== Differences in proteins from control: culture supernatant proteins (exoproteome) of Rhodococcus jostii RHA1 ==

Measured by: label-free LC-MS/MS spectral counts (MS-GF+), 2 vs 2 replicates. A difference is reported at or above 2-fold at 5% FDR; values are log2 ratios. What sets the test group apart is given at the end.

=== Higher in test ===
symbol	protein	log2_ratio
RHA1_ro05124	reductase	+6.4
RHA1_ro04466	alanine dehydrogenase	+5.9
RHA1_ro02137	probable nucleoside-diphosphate-sugar epimerase	+5.4
RHA1_ro05130	CoA synthetase	+5.4
RHA1_ro04168	possible membrane transport protein	+5.0
RHA1_ro02254	Tat pathway signal protein	+4.7
RHA1_ro03526	possible 1,4-beta-N-acetylmuramidase	+4.7
RHA1_ro03276	alkyl hydroperoxide reductase subunit F	+4.6
RHA1_ro01125	possible secreted protein	+4.6
RHA1_ro01712	possible arabinofuranosidase	+4.6
RHA1_ro02067	Secreted protein	+4.5
RHA1_ro05205	DUF4185 domain-containing protein	+4.5
RHA1_ro04735	Lipoprotein	+4.5
RHA1_ro03687	Secreted protein	+4.5
RHA1_ro01969	possible Mce family protein	+4.4
RHA1_ro01124	probable protein p60 precursor	+4.4
RHA1_ro05982	Transglycosylase SLT domain-containing protein	+4.4
RHA1_ro03698	peptidoglycan glycosyltransferase	+4.3
RHA1_ro00975	SalK	+3.9
RHA1_ro06481	possible glucose dehydrogenase	+3.9
RHA1_ro00149	Secreted protein	+3.8
RHA1_ro04074	possible porin protein	+3.8
RHA1_ro05571	possible lipoprotein	+3.7
RHA1_ro01094	peptidoglycan glycosyltransferase	+3.7
RHA1_ro02500	Secretory lipase	+3.7
RHA1_ro02960	Secreted protein	+3.5
RHA1_ro05217	possible antigenic 85 complex protein	+3.5
RHA1_ro01967	possible Mce family protein	+3.5
RHA1_ro03798	Secreted protein	+3.5
RHA1_ro03635	DUF4185 domain-containing protein	+3.5
RHA1_ro01966	possible Mce family protein	+3.5
RHA1_ro04530	NlpC/P60 domain-containing protein	+3.4
RHA1_ro01335	protocatechuate dioxygenase beta subunit	+3.4
RHA1_ro05477	DUF8020 domain-containing protein	+3.3
RHA1_ro05282	Uncharacterized protein	+3.3
RHA1_ro04960	probable 85 complex protein	+3.3
RHA1_ro04058	probable mycolyltransferase	+3.2
RHA1_ro04205	fatty oxidation complex alpha subunit	+3.2
RHA1_ro01911	probable acyl CoA dehydrogenase	+3.1
RHA1_ro05676	DUF218 domain-containing protein	+3.1
RHA1_ro00102	CsbD-like domain-containing protein	+3.0
RHA1_ro06108	possible lipase	+3.0
RHA1_ro00661	possible 3-carboxymuconate cyclase	+3.0
RHA1_ro04050	Peptidoglycan recognition protein family domain-containing protein	+2.9
RHA1_ro01994	probable succinate-semialdehyde dehydrogenase (NAD(P)+)	+2.9
RHA1_ro01968	possible Mce family protein	+2.8
RHA1_ro00118	LGFP repeat-containing protein	+2.7
RHA1_ro04059	probable antigen 85 complex protein	+2.7
RHA1_ro04060	probable antigen 85 complex protein	+2.7
RHA1_ro00629	probable cutinase	+2.7
RHA1_ro05113	possible conserved lipoprotein	+2.6
RHA1_ro02433	transcriptional regulator, MarR family	+2.6
RHA1_ro06075	reductase	+2.6
RHA1_ro04315	penicillin-binding protein	+2.6
RHA1_ro03390	possible butyryl-CoA dehydrogenase	+2.6
RHA1_ro01340	acetyl-CoA C-acyltransferase	+2.5
RHA1_ro02395	Secreted protein	+2.5
RHA1_ro03680	DNA topoisomerase subunit A	+2.5
RHA1_ro05481	probable protease	+2.4
RHA1_ro06044	AMIN-like domain-containing protein	+2.4
RHA1_ro10317	3-hydroxyacyl-CoA dehydrogenase	+2.3
RHA1_ro01420	possible lipoprotein	+2.2
rpsT	Small ribosomal subunit protein bS20	+2.2
RHA1_ro04962	possible resuscitation-promoting factor	+2.2
RHA1_ro05705	Cyclase	+2.1
RHA1_ro04189	probable antigen 85 complex protein	+2.0
RHA1_ro04000	short chain dehydrogenase	+2.0
hemL	Glutamate-1-semialdehyde 2,1-aminomutase	+2.0
RHA1_ro08491	GmrSD restriction endonucleases C-terminal domain-containing protein	+1.9
RHA1_ro05704	Glucose/Sorbosone dehydrogenase domain-containing protein	+1.9
RHA1_ro01215	probable lipase precursor	+1.9
RHA1_ro03719	Cutinase	+1.8

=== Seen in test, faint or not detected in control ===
gene	protein	replicates_detected
RHA1_ro05122	possible nodulation protein	2/2
RHA1_ro02539	4-hydroxybenzoate 3-monooxygenase	2/2
RHA1_ro05123	Amidohydrolase-related domain-containing protein	2/2
RHA1_ro05611	possible beta-lactamase	2/2
RHA1_ro05849	NlpC/P60 domain-containing protein	2/2
RHA1_ro03685	chorismate mutase	2/2
RHA1_ro02138	possible transcriptional regulator	2/2
RHA1_ro01633	Zn-dependent alcohol dehydrogenase	2/2
RHA1_ro02282	Glycine zipper family protein	2/2
RHA1_ro05162	Lipid/polyisoprenoid-binding YceI-like domain-containing protein	2/2
RHA1_ro05706	Uncharacterized protein	2/2
RHA1_ro04027	probable triacylglycerol lipase	2/2
RHA1_ro02916	Tat pathway signal protein	2/2
RHA1_ro03923	NADPH dehydrogenase	2/2
RHA1_ro05125	transcriptional regulator	2/2
RHA1_ro06998	Bacterial Ig-like domain-containing protein	2/2
RHA1_ro04896	Xaa-Pro dipeptidyl-peptidase C-terminal domain-containing protein	2/2
RHA1_ro05431	possible antigenic 85 complex protein	2/2
RHA1_ro10221	UPF0311 protein RHA1_ro10221	2/2
RHA1_ro02596	possible ABC transporter, ATP-binding component	2/2
RHA1_ro00676	Peptidase	2/2
RHA1_ro02575	probable 2-hydroxy-3-oxopropionate reductase	2/2
RHA1_ro00790	Anti-sigma-D factor RsdA sigma factor binding region domain-containing protein	2/2
RHA1_ro05279	acetoin dehydrogenase	2/2
RHA1_ro10223	lipase	2/2
RHA1_ro01832	Excalibur calcium-binding domain-containing protein	2/2
RHA1_ro08131	probable lipase	2/2
RHA1_ro01334	probable 3-oxoacid CoA-transferase alpha subunit	2/2
RHA1_ro03955	possible 2-nitropropane dioxygenase	2/2
RHA1_ro06935	possible membrane carboxypeptidase (penicillin-binding protein)	2/2
RHA1_ro05788	probable transcriptional regulator, MarR family	2/2
RHA1_ro07117	probable oxidoreductase	2/2
RHA1_ro10377	Secreted protein	2/2
RHA1_ro04238	possible monooxygenase	2/2
RHA1_ro03881	2-oxopent-4-enoate hydratase	2/2
RHA1_ro08569	DUF8020 domain-containing protein	2/2
RHA1_ro02807	ABC sugar transporter, substrate-binding component	2/2
RHA1_ro02908	possible ABC sugar transporter, substrate binding component	2/2
RHA1_ro04867	possible transcriptional regulator, LytR family	2/2
RHA1_ro07191	Uncharacterized protein	2/2
RHA1_ro05201	YoaR-like putative peptidoglycan binding domain-containing protein	2/2
RHA1_ro00675	possible glycoprotein	2/2
RHA1_ro00765	probable transcriptional regulator, IclR family	2/2
RHA1_ro11170	alcohol dehydrogenase	2/2

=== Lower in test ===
gene_or_accession	accession	protein_name	log2_ratio
RHA1_ro06802	RHA1_ro06802	Uncharacterized protein	-4.5
RHA1_ro02864	RHA1_ro02864	aldehyde dehydrogenase	-4.3
RHA1_ro04520	RHA1_ro04520	NodB homology domain-containing protein	-4.2
RHA1_ro01167	RHA1_ro01167	glutamate--ammonia ligase	-4.1
RHA1_ro05444	RHA1_ro05444	GDP-mannose 4,6-dehydratase	-4.1
RHA1_ro05836	RHA1_ro05836	catalase	-4.0
RHA1_ro01067	RHA1_ro01067	Deazaflavin-dependent oxidoreductase, nitroreductase family	-3.9
RHA1_ro01038	RHA1_ro01038	quinolinate synthetase A subunit	-3.8
RHA1_ro06773	RHA1_ro06773	DNA repair ATPase	-3.8
RHA1_ro06861	RHA1_ro06861	trimethylamine-N-oxide reductase (cytochrome c)/ dimethyl sulfoxide reductase	-3.5
RHA1_ro04054	RHA1_ro04054	possible glycosyltransferase	-3.5
prcA	Q0SIG0	Proteasome subunit alpha	-3.4
RHA1_ro06316	RHA1_ro06316	phosphomannomutase	-3.4
RHA1_ro05011	RHA1_ro05011	acetyl-coenzyme A carboxylase carboxyl transferase alpha and beta subunits	-3.2
RHA1_ro04481	RHA1_ro04481	probable trehalose-phosphatase/ glycoside hydrolase	-2.9
RHA1_ro03163	RHA1_ro03163	GmrSD restriction endonucleases N-terminal domain-containing protein	-2.9
RHA1_ro11210	RHA1_ro11210	probable copper-exporting ATPase	-2.8
RHA1_ro00571	RHA1_ro00571	Cupin type-2 domain-containing protein	-2.8
RHA1_ro00143	RHA1_ro00143	hypothetical protein	-2.8
RHA1_ro01182	RHA1_ro01182	Uncharacterized protein	-2.7
RHA1_ro01329	RHA1_ro01329	probable dipeptidyl aminopeptidase	-2.7
RHA1_ro07149	RHA1_ro07149	dihydroorotase	-2.7
RHA1_ro04222	RHA1_ro04222	probable acetyl/propionyl-CoA carboxylase alpha subunit	-2.6
RHA1_ro08235	RHA1_ro08235	Lsr2 DNA-binding domain-containing protein	-2.6
RHA1_ro05562	RHA1_ro05562	dihydrolipoyl dehydrogenase	-2.6
RHA1_ro03650	RHA1_ro03650	thioredoxin-disulfide reductase	-2.6
RHA1_ro01382	RHA1_ro01382	membrane alanyl aminopeptidase	-2.5
RHA1_ro07182	RHA1_ro07182	6-phosphogluconolactonase	-2.4
RHA1_ro04841	RHA1_ro04841	phosphoribosylformylglycinamidine cyclo-ligase	-2.4
gatB	Q0S2I1	Aspartyl/glutamyl-tRNA(Asn/Gln) amidotransferase subunit B	-2.4
RHA1_ro04777	RHA1_ro04777	phosphoribosylamine--glycine ligase	-2.3
RHA1_ro04459	RHA1_ro04459	probable transcriptional regulator, CarD family	-2.3
RHA1_ro01251	RHA1_ro01251	ferredoxin--nitrite reductase	-2.2
RHA1_ro05180	RHA1_ro05180	phosphoenolpyruvate carboxykinase (GTP)	-2.1
rplO	Q0S3F7	Large ribosomal subunit protein uL15	-2.1
RHA1_ro10043	RHA1_ro10043	SAF domain-containing protein	-2.1
RHA1_ro01542	RHA1_ro01542	methylmalonate-semialdehyde dehydrogenase (acylating)	-2.0
efp	Q0S0M7	Elongation factor P	-2.0
RHA1_ro01197	RHA1_ro01197	pyruvate dehydrogenase E1 component	-2.0
RHA1_ro04053	RHA1_ro04053	UDP-galactopyranose mutase	-2.0
RHA1_ro07186	RHA1_ro07186	transketolase	-2.0
rplT	Q0SI47	Large ribosomal subunit protein bL20	-2.0
RHA1_ro05536	RHA1_ro05536	fructose-bisphosphate aldolase	-2.0
metK	Q0S0L4	S-adenosylmethionine synthase	-1.9
leuB	Q0S2H1	3-isopropylmalate dehydrogenase	-1.9
rpsQ	Q0S3G7	Small ribosomal subunit protein uS17	-1.9
RHA1_ro06262	RHA1_ro06262	dihydrolipoyl dehydrogenase	-1.8
RHA1_ro03447	RHA1_ro03447	possible myo-inositol-1-phosphate synthase	-1.5
rplV	Q0S3H1	Large ribosomal subunit protein uL22	-1.5
RHA1_ro05865	RHA1_ro05865	fructose-bisphosphatase, class II	-1.4

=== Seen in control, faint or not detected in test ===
id	protein	replicates_detected
RHA1_ro07183	Glucose-6-phosphate dehydrogenase assembly protein OpcA	2/2
RHA1_ro10045	possible type II/IV secretion system protein	2/2
RHA1_ro10047	Type II secretion system protein GspF domain-containing protein	2/2
RHA1_ro02352	DUF309 domain-containing protein	2/2
RHA1_ro10046	Flp pilus assembly protein TadB	2/2
RHA1_ro02876	dihydrodipicolinate synthase	2/2
RHA1_ro02175	DUF3263 domain-containing protein	2/2
RHA1_ro00484	Deazaflavin-dependent oxidoreductase, nitroreductase family	2/2
RHA1_ro06534	Amidohydrolase-related domain-containing protein	2/2
RHA1_ro05439	Uncharacterized protein	2/2
RHA1_ro06020	possible glutathione S-transferase	2/2
RHA1_ro05252	possible sugar phosphate isomerase/epimerase	2/2
RHA1_ro05852	possible N-acetylglucosaminylphosphatidylinositol deacetylase	2/2

What differed: alkaline pretreated liquor vs M9 medium, day 5. Rhodococcus jostii RHA1 is a soil actinobacterium that can break down lignin-derived aromatic compounds. Cells were grown either in alkaline pretreated liquor, a lignin-rich liquid stream from alkaline pretreatment of plant biomass, or in M9 minimal medium. Proteins in the cell-free culture supernatant (the exoproteome) were collected after 5 days and identified by trypsin digestion and LC-MS/MS. Such supernatants hold actively secreted proteins and vesicles, as well as proteins released from lysed cells.

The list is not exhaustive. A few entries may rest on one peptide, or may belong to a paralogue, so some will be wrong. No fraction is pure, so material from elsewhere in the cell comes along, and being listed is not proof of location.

4-Hydroxybenzoate 3-monooxygenase, which feeds 4-hydroxybenzoate into the protocatechuate branch of aromatic catabolism, was detected only in the liquor cultures, and a CoA synthetase and several reductases and dehydrogenases were higher there. Many proteins higher in the liquor are secreted or cell-envelope proteins: lipases, Mce family proteins, a mycolyltransferase, an antigen 85-like protein, peptidoglycan glycosyltransferases and cell-wall hydrolases. Several cytoplasmic enzymes such as catalase and glutamine synthetase are lower, so part of the difference may reflect how much cytoplasmic protein reaches the medium; the liquor also contains sugars and other compounds besides aromatics.